Proteins captured by the biotinylated tricycloDNA phosphorothioate oligonucleotide TSB-C1 from human DMD muscle cell lysate, compared with beads alone (rows 1–349 of 699)

TSB-C1 is a phosphorothioate oligonucleotide built from tricycloDNA, a constrained nucleotide analogue used in experimental exon-skipping antisense oligonucleotides. Its sequence differs from that of the dystrophin exon 51 oligonucleotide, which lets protein binding be compared across sequences with the same chemistry. The biotinylated oligonucleotide was bound to streptavidin beads and incubated with lysate from differentiated immortalized muscle cells from a Duchenne patient, and the bound proteins were compared with those retained by beads alone.

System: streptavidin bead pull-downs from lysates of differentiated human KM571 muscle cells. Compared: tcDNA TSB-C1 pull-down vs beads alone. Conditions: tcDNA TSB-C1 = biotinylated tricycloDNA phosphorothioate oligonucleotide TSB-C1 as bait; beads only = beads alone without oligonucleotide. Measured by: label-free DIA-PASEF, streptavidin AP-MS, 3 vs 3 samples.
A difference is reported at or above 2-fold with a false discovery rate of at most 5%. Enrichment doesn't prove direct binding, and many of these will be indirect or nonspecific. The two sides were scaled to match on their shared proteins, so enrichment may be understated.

Of 1442 proteins compared, 699 were enriched.

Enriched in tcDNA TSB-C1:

| symbol | protein | fold | replicates agreeing |
| --- | --- | --- | --- |
| FAM98A | Protein FAM98A | 29× | 3/3 |
| SYNCRIP | Heterogeneous nuclear ribonucleoprotein Q | 27× | 3/3 |
| DDX3X | ATP-dependent RNA helicase DDX3X | 24× | 3/3 |
| RPS15A | Small ribosomal subunit protein uS8 | 24× | 3/3 |
| NONO | Non-POU domain-containing octamer-binding protein | 24× | 3/3 |
| CIRBP | Cold-inducible RNA-binding protein | 24× | 2/2 |
| DHX9 | ATP-dependent RNA helicase A | 22× | 2/2 |
| RPS10 | Small ribosomal subunit protein eS10 | 22× | 3/3 |
| CAMK2D | Calcium/calmodulin-dependent protein kinase type II subunit delta | 22× | 3/3 |
| GTF2I | General transcription factor II-I | 21× | 2/2 |
| SSBP1 | Single-stranded DNA-binding protein, mitochondrial | 20× | 3/3 |
| ALYREF | THO complex subunit 4 | 20× | 2/2 |
| SFPQ | Splicing factor, proline- and glutamine-rich | 20× | 2/2 |
| SLIRP | SRA stem-loop-interacting RNA-binding protein, mitochondrial | 19× | 2/2 |
| RPS15 | Small ribosomal subunit protein uS19 | 19× | 2/2 |
| RPS19 | Small ribosomal subunit protein eS19 | 19× | 3/3 |
| HNRNPA1 | Heterogeneous nuclear ribonucleoprotein A1 | 19× | 3/3 |
| RPS4X | Small ribosomal subunit protein eS4, X isoform | 18× | 3/3 |
| LRPPRC | Leucine-rich PPR motif-containing protein, mitochondrial | 18× | 3/3 |
| G3BP1 | Ras GTPase-activating protein-binding protein 1 | 17× | 2/2 |
| DDX5 | Probable ATP-dependent RNA helicase DDX5 | 17× | 3/3 |
| RPL37 | Large ribosomal subunit protein eL37 | 16× | 3/3 |
| HNRNPA0 | Heterogeneous nuclear ribonucleoprotein A0 | 16× | 2/2 |
| HNRNPA2B1 | Heterogeneous nuclear ribonucleoproteins A2/B1 | 16× | 3/3 |
| EWSR1 | RNA-binding protein EWS | 15× | 3/3 |
| RPS7 | Small ribosomal subunit protein eS7 | 15× | 3/3 |
| RPL11 | Large ribosomal subunit protein uL5 | 15× | 3/3 |
| CAPRIN1 | Caprin-1 | 15× | 2/2 |
| HNRNPU | Heterogeneous nuclear ribonucleoprotein U | 14× | 3/3 |
| DDX1 | ATP-dependent RNA helicase DDX1 | 14× | 3/3 |
| RPS5 | Small ribosomal subunit protein uS7 | 14× | 3/3 |
| KHDRBS1 | KH domain-containing, RNA-binding, signal transduction-associated protein 1 | 14× | 2/2 |
| ATAD3A | ATPase family AAA domain-containing protein 3A | 14× | 2/2 |
| SERBP1 | SERPINE1 mRNA-binding protein 1 | 14× | 3/3 |
| RPL9 | Large ribosomal subunit protein uL6 | 14× | 3/3 |
| EIF2B4 | Translation initiation factor eIF2B subunit delta | 13× | 2/2 |
| RPS11 | Small ribosomal subunit protein uS17 | 13× | 3/3 |
| ILF3 | Interleukin enhancer-binding factor 3 | 13× | 2/2 |
| TAF15 | TATA-binding protein-associated factor 2N | 13× | 2/2 |
| RPS13 | Small ribosomal subunit protein uS15 | 13× | 3/3 |
| RPS3A | Small ribosomal subunit protein eS1 | 13× | 3/3 |
| FUS | RNA-binding protein FUS | 12× | 2/2 |
| EIF3C | Eukaryotic translation initiation factor 3 subunit C | 12× | 3/3 |
| RPS16 | Small ribosomal subunit protein uS9 | 12× | 3/3 |
| RTCB | RNA-splicing ligase RtcB homolog | 12× | 3/3 |
| RPL26 | Large ribosomal subunit protein uL24 | 12× | 3/3 |
| RPS6 | Small ribosomal subunit protein eS6 | 11× | 3/3 |
| ILF2 | Interleukin enhancer-binding factor 2 | 11× | 3/3 |
| RPL35 | Large ribosomal subunit protein uL29 | 11× | 3/3 |
| ARHGEF2 | Rho guanine nucleotide exchange factor 2 | 11× | 2/2 |
| DDX17 | Probable ATP-dependent RNA helicase DDX17 | 11× | 3/3 |
| RPS24 | Small ribosomal subunit protein eS24 | 11× | 2/2 |
| RPL17 | Large ribosomal subunit protein uL22 | 11× | 3/3 |
| RPS9 | Small ribosomal subunit protein uS4 | 11× | 3/3 |
| HNRNPD | Heterogeneous nuclear ribonucleoprotein D0 | 10× | 3/3 |
| DPM1 | Dolichol-phosphate mannosyltransferase subunit 1 | 10× | 2/2 |
| SRSF7 | Serine/arginine-rich splicing factor 7 | 10× | 2/2 |
| YBX3 | Y-box-binding protein 3 | 10× | 3/3 |
| RPL19 | Large ribosomal subunit protein eL19 | 10× | 3/3 |
| RPS17 | Small ribosomal subunit protein eS17 | 10× | 3/3 |
| RPS14 | Small ribosomal subunit protein uS11 | 10× | 3/3 |
| EIF3A | Eukaryotic translation initiation factor 3 subunit A | 9.8× | 3/3 |
| CEP170 | Centrosomal protein of 170 kDa | 9.8× | 2/2 |
| HNRNPA3 | Heterogeneous nuclear ribonucleoprotein A3 | 9.8× | 2/2 |
| RPL31 | Large ribosomal subunit protein eL31 | 9.8× | 3/3 |
| PABPC4 | Polyadenylate-binding protein 4 | 9.7× | 3/3 |
| RPS3 | Small ribosomal subunit protein uS3 | 9.6× | 3/3 |
| JSRP1 | Junctional sarcoplasmic reticulum protein 1 | 9.2× | 3/3 |
| RPS2 | Small ribosomal subunit protein uS5 | 9.2× | 3/3 |
| PFKM | ATP-dependent 6-phosphofructokinase, muscle type | 9.2× | 3/3 |
| EIF3L | Eukaryotic translation initiation factor 3 subunit L | 9.1× | 3/3 |
| EIF3E | Eukaryotic translation initiation factor 3 subunit E | 9.1× | 3/3 |
| KIF2A | Kinesin-like protein KIF2A | 8.9× | 3/3 |
| FXR1 | RNA-binding protein FXR1 | 8.8× | 2/2 |
| RPL23A | Large ribosomal subunit protein uL23 | 8.8× | 3/3 |
| COPA | Coatomer subunit alpha | 8.8× | 3/3 |
| UBAP2L | Ubiquitin-associated protein 2-like | 8.7× | 3/3 |
| PURB | Transcriptional regulator protein Pur-beta | 8.5× | 3/3 |
| MRPS27 | Small ribosomal subunit protein mS27 | 8.4× | 3/3 |
| BCKDK | Branched-chain alpha-ketoacid dehydrogenase kinase | 8.4× | 2/2 |
| MAGT1 | Dolichyl-diphosphooligosaccharide--protein glycosyltransferase subunit MAGT1 | 8.2× | 2/2 |
| RPS18 | Small ribosomal subunit protein uS13 | 8.1× | 3/3 |
| FLII | Protein flightless-1 homolog | 7.9× | 3/3 |
| RPL36AL | Ribosomal protein eL42-like | 7.6× | 2/2 |
| ELAVL2 | ELAV-like protein 2 | 7.6× | 2/2 |
| NUFIP2 | FMR1-interacting protein NUFIP2 | 7.5× | 2/2 |
| RPL23 | Large ribosomal subunit protein uL14 | 7.5× | 3/3 |
| RPS26 | Small ribosomal subunit protein eS26 | 7.3× | 3/3 |
| RPS20 | Small ribosomal subunit protein uS10 | 7.3× | 3/3 |
| PLEC | Plectin | 7.2× | 3/3 |
| EIF3D | Eukaryotic translation initiation factor 3 subunit D | 7.2× | 3/3 |
| RPL13 | Large ribosomal subunit protein eL13 | 7.2× | 3/3 |
| EIF3M | Eukaryotic translation initiation factor 3 subunit M | 7.1× | 2/2 |
| DDX6 | Probable ATP-dependent RNA helicase DDX6 | 7.1× | 3/3 |
| RPL30 | Large ribosomal subunit protein eL30 | 7.1× | 3/3 |
| DCLK1 | Serine/threonine-protein kinase DCLK1 | 6.9× | 3/3 |
| MACF1 | Microtubule-actin cross-linking factor 1, isoforms 1/2/3/4/5 | 6.8× | 3/3 |
| EIF3I | Eukaryotic translation initiation factor 3 subunit I | 6.5× | 3/3 |
| PABPC1 | Polyadenylate-binding protein 1 | 6.5× | 3/3 |
| ACOT9 | Acyl-coenzyme A thioesterase 9, mitochondrial | 6.4× | 2/2 |
| SRSF3 | Serine/arginine-rich splicing factor 3 | 6.4× | 3/3 |
| SND1 | Staphylococcal nuclease domain-containing protein 1 | 6.4× | 3/3 |
| LSM12 | Protein LSM12 | 6.4× | 3/3 |
| RPL24 | Large ribosomal subunit protein eL24 | 6.3× | 3/3 |
| PFKP | ATP-dependent 6-phosphofructokinase, platelet type | 6.2× | 2/2 |
| RPL29 | Large ribosomal subunit protein eL29 | 6.2× | 3/3 |
| AP3B1 | AP-3 complex subunit beta-1 | 6.2× | 2/2 |
| RPL21 | Large ribosomal subunit protein eL21 | 6.2× | 3/3 |
| RPS23 | Small ribosomal subunit protein uS12 | 6.2× | 3/3 |
| CAVIN4 | Caveolae-associated protein 4 | 6.1× | 3/3 |
| CKAP4 | Cytoskeleton-associated protein 4 | 6.1× | 3/3 |
| RPL36A | Large ribosomal subunit protein eL42 | 5.9× | 3/3 |
| CPSF7 | Cleavage and polyadenylation specificity factor subunit 7 | 5.6× | 3/3 |
| HNRNPH1 | Heterogeneous nuclear ribonucleoprotein H | 5.6× | 3/3 |
| DECR1 | 2,4-dienoyl-CoA reductase [(3E)-enoyl-CoA-producing], mitochondrial | 5.6× | 3/3 |
| PBXIP1 | Pre-B-cell leukemia transcription factor-interacting protein 1 | 5.5× | 3/3 |
| RPL27A | Large ribosomal subunit protein uL15 | 5.5× | 3/3 |
| NEB | Nebulin | 5.5× | 2/2 |
| RPS8 | Small ribosomal subunit protein eS8 | 5.5× | 3/3 |
| EIF3F | Eukaryotic translation initiation factor 3 subunit F | 5.5× | 2/2 |
| DES | Desmin | 5.4× | 3/3 |
| SRP72 | Signal recognition particle subunit SRP72 | 5.4× | 2/2 |
| CAVIN1 | Caveolae-associated protein 1 | 5.4× | 3/3 |
| PGAM5 | Serine/threonine-protein phosphatase PGAM5, mitochondrial | 5.4× | 2/2 |
| SIPA1 | Signal-induced proliferation-associated protein 1 | 5.3× | 2/2 |
| ATP5PO | ATP synthase peripheral stalk subunit OSCP, mitochondrial | 5.3× | 3/3 |
| SF1 | Splicing factor 1 | 5.2× | 2/2 |
| GLG1 | Golgi apparatus protein 1 | 5.1× | 2/2 |
| SLC25A4 | ADP/ATP translocase 1 | 5× | 3/3 |
| RPL10 | Large ribosomal subunit protein uL16 | 4.9× | 3/3 |
| RRBP1 | Ribosome-binding protein 1 | 4.8× | 2/2 |
| RBM14 | RNA-binding protein 14 | 4.8× | 2/2 |
| ATP5F1C | ATP synthase F(1) complex subunit gamma, mitochondrial | 4.8× | 3/3 |
| AGO2 | Protein argonaute-2 | 4.7× | 2/2 |
| CRIP2 | Cysteine-rich protein 2 | 4.7× | 3/3 |
| PFKL | ATP-dependent 6-phosphofructokinase, liver type | 4.6× | 3/3 |
| SLC25A5 | ADP/ATP translocase 2 | 4.6× | 3/3 |
| LRRFIP1 | Leucine-rich repeat flightless-interacting protein 1 | 4.6× | 3/3 |
| VIM | Vimentin | 4.6× | 3/3 |
| SNTB1 | Beta-1-syntrophin | 4.5× | 3/3 |
| EIF3B | Eukaryotic translation initiation factor 3 subunit B | 4.5× | 3/3 |
| HNRNPM | Heterogeneous nuclear ribonucleoprotein M | 4.4× | 3/3 |
| RPL18A | Large ribosomal subunit protein eL20 | 4.4× | 3/3 |
| UTRN | Utrophin | 4.4× | 2/2 |
| SYNPO2L | Synaptopodin 2-like protein | 4.4× | 3/3 |
| ATXN2L | Ataxin-2-like protein | 4.4× | 2/2 |
| MRPL48 | Large ribosomal subunit protein mL48 | 4.3× | 2/2 |
| RPL35A | Large ribosomal subunit protein eL33 | 4.3× | 3/3 |
| IQGAP1 | Ras GTPase-activating-like protein IQGAP1 | 4.3× | 3/3 |
| RPL7 | Large ribosomal subunit protein uL30 | 4.2× | 3/3 |
| HNRNPH3 | Heterogeneous nuclear ribonucleoprotein H3 | 4.2× | 2/2 |
| SYNC | Syncoilin | 4.1× | 3/3 |
| RPL28 | Large ribosomal subunit protein eL28 | 4.1× | 3/3 |
| SNRPD3 | Small nuclear ribonucleoprotein Sm D3 | 4.1× | 2/2 |
| SCCPDH | Saccharopine dehydrogenase-like oxidoreductase | 4× | 3/3 |
| TECR | Very-long-chain enoyl-CoA reductase | 4× | 3/3 |
| RPL13A | Large ribosomal subunit protein uL13 | 4× | 3/3 |
| RPL34 | Large ribosomal subunit protein eL34 | 4× | 3/3 |
| RPS27 | Small ribosomal subunit protein eS27 | 3.9× | 3/3 |
| RPL32 | Large ribosomal subunit protein eL32 | 3.9× | 3/3 |
| PURA | Transcriptional activator protein Pur-alpha | 3.8× | 2/2 |
| EIF4G1 | Eukaryotic translation initiation factor 4 gamma 1 | 3.8× | 3/3 |
| RPL10A | Large ribosomal subunit protein uL1 | 3.7× | 3/3 |
| MYO18B | Unconventional myosin-XVIIIb | 3.7× | 2/2 |
| KLHL40 | Kelch-like protein 40 | 3.7× | 3/3 |
| HNRNPK | Heterogeneous nuclear ribonucleoprotein K | 3.6× | 3/3 |
| LMO7 | LIM domain only protein 7 | 3.6× | 3/3 |
| RPL8 | Large ribosomal subunit protein uL2 | 3.6× | 3/3 |
| U2AF1 | Splicing factor U2AF 35 kDa subunit | 3.5× | 3/3 |
| RPL14 | Large ribosomal subunit protein eL14 | 3.5× | 3/3 |
| NES | Nestin | 3.5× | 3/3 |
| RPL27 | Large ribosomal subunit protein eL27 | 3.5× | 2/2 |
| KDELR1 | ER lumen protein-retaining receptor 1 | 3.5× | 2/2 |
| NDUFS5 | NADH dehydrogenase [ubiquinone] iron-sulfur protein 5 | 3.5× | 2/2 |

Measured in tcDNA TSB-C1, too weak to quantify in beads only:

| gene | description | replicates detected |
| --- | --- | --- |
| G3BP2 | Ras GTPase-activating protein-binding protein 2 | 3/3 |
| HNRNPR | Heterogeneous nuclear ribonucleoprotein R | 3/3 |
| ELAVL1 | ELAV-like protein 1 | 3/3 |
| XRN2 | 5'-3' exoribonuclease 2 | 3/3 |
| COLGALT1 | Procollagen galactosyltransferase 1 | 3/3 |
| GIGYF2 | GRB10-interacting GYF protein 2 | 3/3 |
| RNMT | mRNA cap guanine-N(7) methyltransferase | 3/3 |
| LSM14A | Protein LSM14 homolog A | 3/3 |
| PRRC2C | Protein PRRC2C | 3/3 |
| FARSA | Phenylalanine--tRNA ligase alpha subunit | 3/3 |
| HNRNPH2 | Heterogeneous nuclear ribonucleoprotein H2 | 3/3 |
| MOGS | Mannosyl-oligosaccharide glucosidase | 3/3 |
| PSPC1 | Paraspeckle component 1 | 3/3 |
| FAM120A | Constitutive coactivator of PPAR-gamma-like protein 1 | 3/3 |
| CLCN7 | H(+)/Cl(-) exchange transporter 7 | 3/3 |
| LARP4 | La-related protein 4 | 3/3 |
| MRPS11 | Small ribosomal subunit protein uS11m | 3/3 |
| DDX3Y | ATP-dependent RNA helicase DDX3Y | 3/3 |
| RPA1 | Replication protein A 70 kDa DNA-binding subunit | 3/3 |
| TBC1D1 | TBC1 domain family member 1 | 3/3 |
| STRBP | Spermatid perinuclear RNA-binding protein | 3/3 |
| MRPS15 | Small ribosomal subunit protein uS15m | 3/3 |
| MRPS7 | Small ribosomal subunit protein uS7m | 3/3 |
| NUMBL | Numb-like protein | 3/3 |
| NFIC | Nuclear factor 1 C-type | 3/3 |
| USP10 | Ubiquitin carboxyl-terminal hydrolase 10 | 3/3 |
| HNRNPUL1 | Heterogeneous nuclear ribonucleoprotein U-like protein 1 | 3/3 |
| SBF1 | Myotubularin-related protein 5 | 3/3 |
| HNRNPLL | Heterogeneous nuclear ribonucleoprotein L-like | 3/3 |
| CSNK1A1 | Casein kinase I isoform alpha | 3/3 |
| ASCC3 | Activating signal cointegrator 1 complex subunit 3 | 3/3 |
| PLOD1 | Procollagen-lysine,2-oxoglutarate 5-dioxygenase 1 | 3/3 |
| SGPL1 | Sphingosine-1-phosphate lyase 1 | 3/3 |
| COL8A1 | Collagen alpha-1(VIII) chain | 3/3 |
| STAU1 | Double-stranded RNA-binding protein Staufen homolog 1 | 3/3 |
| ARMCX1 | Armadillo repeat-containing X-linked protein 1 | 3/3 |
| TRA2B | Transformer-2 protein homolog beta | 3/3 |
| LARP1 | La-related protein 1 | 3/3 |
| EIF4E2 | Eukaryotic translation initiation factor 4E type 2 | 3/3 |
| PPFIBP1 | Liprin-beta-1 | 3/3 |
| CLASP1 | CLIP-associating protein 1 | 3/3 |
| NOB1 | RNA-binding protein NOB1 | 3/3 |
| MAP7D1 | MAP7 domain-containing protein 1 | 3/3 |
| STAC3 | SH3 and cysteine-rich domain-containing protein 3 | 3/3 |
| OBSL1 | Obscurin-like protein 1 | 3/3 |
| TRIM3 | Tripartite motif-containing protein 3 | 3/3 |
| ATP6V1D | V-type proton ATPase subunit D | 3/3 |
| EIF3G | Eukaryotic translation initiation factor 3 subunit G | 3/3 |
| PRRC2A | Protein PRRC2A | 3/3 |
| FECH | Ferrochelatase, mitochondrial | 3/3 |
| MPG | DNA-3-methyladenine glycosylase | 3/3 |
| COQ8A | Atypical kinase COQ8A, mitochondrial | 3/3 |
| ASCC2 | Activating signal cointegrator 1 complex subunit 2 | 3/3 |
| DECR2 | Peroxisomal 2,4-dienoyl-CoA reductase [(3E)-enoyl-CoA-producing] | 3/3 |
| PRPF31 | U4/U6 small nuclear ribonucleoprotein Prp31 | 3/3 |
| MATR3 | Matrin-3 | 3/3 |
| SUN2 | SUN domain-containing protein 2 | 3/3 |
| MARK2 | Serine/threonine-protein kinase MARK2 | 3/3 |
| DAP3 | Small ribosomal subunit protein mS29 | 3/3 |
| UBASH3B | Ubiquitin-associated and SH3 domain-containing protein B | 3/3 |
| LEMD2 | LEM domain-containing protein 2 | 3/3 |
| POLDIP3 | Polymerase delta-interacting protein 3 | 3/3 |
| KANK2 | KN motif and ankyrin repeat domain-containing protein 2 | 3/3 |
| KIF1C | Kinesin-like protein KIF1C | 3/3 |
| RAB11FIP5 | Rab11 family-interacting protein 5 | 3/3 |
| SLAIN2 | SLAIN motif-containing protein 2 | 3/3 |
| LARP4B | La-related protein 4B | 3/3 |
| GIT2 | ARF GTPase-activating protein GIT2 | 3/3 |
| ATXN2 | Ataxin-2 | 3/3 |
| FAM98B | Protein FAM98B | 3/3 |
| SAFB | Scaffold attachment factor B1 | 3/3 |
| HNRNPAB | Heterogeneous nuclear ribonucleoprotein A/B | 3/3 |
| CSNK1E | Casein kinase I isoform epsilon | 3/3 |
| HNRNPUL2 | Heterogeneous nuclear ribonucleoprotein U-like protein 2 | 3/3 |
| MRPS28 | Small ribosomal subunit protein bS1m | 3/3 |
| AP1G1 | AP-1 complex subunit gamma-1 | 3/3 |
| GRAMD2B | GRAM domain-containing protein 2B | 3/3 |
| MICU1 | Calcium uptake protein 1, mitochondrial | 3/3 |
| PDF | Peptide deformylase, mitochondrial | 3/3 |
| TJP2 | Tight junction protein 2 | 3/3 |
| NFIX | Nuclear factor 1 X-type | 3/3 |
| COL18A1 | Collagen alpha-1(XVIII) chain | 3/3 |
| SPATS2L | SPATS2-like protein | 3/3 |
| STARD13 | StAR-related lipid transfer protein 13 | 3/3 |
| SLC25A6 | ADP/ATP translocase 3 | 3/3 |
| PNPLA6 | Patatin-like phospholipase domain-containing protein 6 | 3/3 |
| DHX36 | ATP-dependent DNA/RNA helicase DHX36 | 3/3 |
| C11orf98 | Uncharacterized protein C11orf98 | 3/3 |
| PLEKHA6 | Pleckstrin homology domain-containing family A member 6 | 3/3 |
| DHX30 | ATP-dependent RNA helicase DHX30 | 3/3 |
| DIMT1 | Dimethyladenosine transferase | 3/3 |
| PTPN21 | Tyrosine-protein phosphatase non-receptor type 21 | 3/3 |
| NXF1 | Nuclear RNA export factor 1 | 3/3 |
| CCN1 | CCN family member 1 | 3/3 |
| PATL1 | Protein PAT1 homolog 1 | 3/3 |
| ABCF2 | ATP-binding cassette sub-family F member 2 | 3/3 |
| RDH14 | Retinol dehydrogenase 14 | 3/3 |
| PRKD1 | Serine/threonine-protein kinase D1 | 3/3 |
| UBTF | Nucleolar transcription factor 1 | 3/3 |
| THRAP3 | Thyroid hormone receptor-associated protein 3 | 3/3 |
| YME1L1 | ATP-dependent zinc metalloprotease YME1L1 | 3/3 |
| FILIP1 | Filamin-A-interacting protein 1 | 3/3 |
| SH3PXD2A | SH3 and PX domain-containing protein 2A | 3/3 |
| TRPT1 | tRNA 2'-phosphotransferase 1 | 3/3 |
| SEMA3C | Semaphorin-3C | 3/3 |
| PTCD3 | Small ribosomal subunit protein mS39 | 3/3 |
| RPS27L | Ribosomal protein eS27-like | 3/3 |
| RPA2 | Replication protein A 32 kDa subunit | 3/3 |
| AK5 | Adenylate kinase isoenzyme 5 | 3/3 |
| MRPL14 | Large ribosomal subunit protein uL14m | 3/3 |
| DBR1 | Lariat debranching enzyme | 3/3 |
| MRPS12 | Small ribosomal subunit protein uS12m | 3/3 |
| XRN1 | 5'-3' exoribonuclease 1 | 3/3 |
| HABP4 | Intracellular hyaluronan-binding protein 4 | 3/3 |
| NOP9 | Nucleolar protein 9 | 3/3 |
| MRM1 | rRNA methyltransferase 1, mitochondrial | 3/3 |
| PARD3 | Partitioning defective 3 homolog | 3/3 |
| TJP1 | Tight junction protein 1 | 3/3 |
| PTBP1 | Polypyrimidine tract-binding protein 1 | 3/3 |
| RBFOX1 | RNA binding protein fox-1 homolog 1 | 3/3 |
| FAM120C | Constitutive coactivator of PPAR-gamma-like protein 2 | 3/3 |
| NAT14 | Probable N-acetyltransferase 14 | 3/3 |
| PXDN | Peroxidasin homolog | 3/3 |
| GRN | Progranulin | 3/3 |
| SAMD4A | Protein Smaug homolog 1 | 3/3 |
| ZC3HAV1 | Zinc finger CCCH-type antiviral protein 1 | 3/3 |
| COPE | Coatomer subunit epsilon | 3/3 |
| MRPS2 | Small ribosomal subunit protein uS2m | 3/3 |
| RBM26 | RNA-binding protein 26 | 3/3 |
| SART3 | Spliceosome associated factor 3, U4/U6 recycling protein | 3/3 |
| LSM14B | Protein LSM14 homolog B | 3/3 |
| ALKBH5 | RNA demethylase ALKBH5 | 3/3 |
| CCDC9B | Coiled-coil domain-containing protein 9B | 3/3 |
| LAMC1 | Laminin subunit gamma-1 | 3/3 |
| MRPL11 | Large ribosomal subunit protein uL11m | 3/3 |
| MRPS31 | Small ribosomal subunit protein mS31 | 3/3 |
| COBL | Protein cordon-bleu | 3/3 |
| MRPS25 | Small ribosomal subunit protein mS25 | 3/3 |
| MRPS24 | Small ribosomal subunit protein uS3m | 3/3 |
| SLC27A1 | Long-chain fatty acid transport protein 1 | 3/3 |
| MRM3 | rRNA methyltransferase 3, mitochondrial | 3/3 |
| PPFIA1 | Liprin-alpha-1 | 3/3 |
| CDKN2AIP | CDKN2A-interacting protein | 3/3 |
| RICTOR | Rapamycin-insensitive companion of mTOR | 3/3 |
| ASCC1 | Activating signal cointegrator 1 complex subunit 1 | 3/3 |
| DDX28 | Probable ATP-dependent RNA helicase DDX28 | 3/3 |
| IGF2 | Insulin-like growth factor 2 | 3/3 |
| MRPS26 | Small ribosomal subunit protein mS26 | 3/3 |
| MCM5 | DNA replication licensing factor MCM5 | 3/3 |
| NCOA5 | Nuclear receptor coactivator 5 | 3/3 |
| EHHADH | Peroxisomal bifunctional enzyme | 3/3 |
| PLCD3 | 1-phosphatidylinositol 4,5-bisphosphate phosphodiesterase delta-3 | 3/3 |
| ZNF622 | Cytoplasmic 60S subunit biogenesis factor ZNF622 | 3/3 |
| ELP3 | Elongator complex protein 3 | 3/3 |
| MICU2 | Calcium uptake protein 2, mitochondrial | 3/3 |
| POLR2B | DNA-directed RNA polymerase II subunit RPB2 | 3/3 |
| MTPAP | Poly(A) RNA polymerase, mitochondrial | 3/3 |
| SPEG | Striated muscle preferentially expressed protein kinase | 3/3 |
| FXR2 | RNA-binding protein FXR2 | 3/3 |
| SMAD3 | Mothers against decapentaplegic homolog 3 | 3/3 |
| MTDH | Protein LYRIC | 3/3 |
| CKAP5 | Cytoskeleton-associated protein 5 | 3/3 |
| PPP1R18 | Phostensin | 3/3 |
| PRPF19 | Pre-mRNA-processing factor 19 | 3/3 |
| AP1M1 | AP-1 complex subunit mu-1 | 3/3 |
| TRIP4 | Activating signal cointegrator 1 | 3/3 |
| MRPS9 | Small ribosomal subunit protein uS9m | 3/3 |
| MRPS16 | Small ribosomal subunit protein bS16m | 3/3 |
| FAM120B | Constitutive coactivator of peroxisome proliferator-activated receptor gamma | 3/3 |
| ACAD9 | Complex I assembly factor ACAD9, mitochondrial | 3/3 |
| BUD23 | 18S rRNA (guanine-N(7))-methyltransferase | 3/3 |
| SRP68 | Signal recognition particle subunit SRP68 | 3/3 |
| TSR1 | Pre-rRNA-processing protein TSR1 homolog | 3/3 |
| ECSIT | Evolutionarily conserved signaling intermediate in Toll pathway, mitochondrial | 3/3 |
| GRSF1 | G-rich sequence factor 1 | 3/3 |

The enriched proteins are largely RNA-binding: FAM98A, hnRNP Q, DDX3X, DHX9, NONO, SFPQ, CIRBP, hnRNP A1/A2B1 and G3BP1, plus ribosomal proteins. These same proteins are typical of phosphorothioate oligonucleotides generally, pointing to backbone-driven rather than sequence-specific binding. Capture took place in lysate, so indirect partners may be included.